Arabidopsis thaliana At4g15955 (Alpha/beta-Hydrolases superfamily protein)

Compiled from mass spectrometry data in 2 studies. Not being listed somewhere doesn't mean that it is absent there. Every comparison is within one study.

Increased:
- carbon starvation vs control with carbon, in atg5 knockout [Arabidopsis thaliana plants]: 7.1-fold (n=4)
- carbon starvation vs control with carbon, in atg7 knockout [Arabidopsis thaliana plants]: quantified only in atg7 carbon starvation (n=4)
- carbon starvation vs control with carbon, in atg8 nine-gene mutant [Arabidopsis thaliana plants]: quantified only in atg8 carbon starvation (n=4)

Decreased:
- Cvi-0 vs Col-0, imbibed seeds, polysomal fraction [seeds of Arabidopsis thaliana accession Cvi-0 vs seeds of Arabidopsis thaliana accession Col-0]: 4.2-fold (n=3)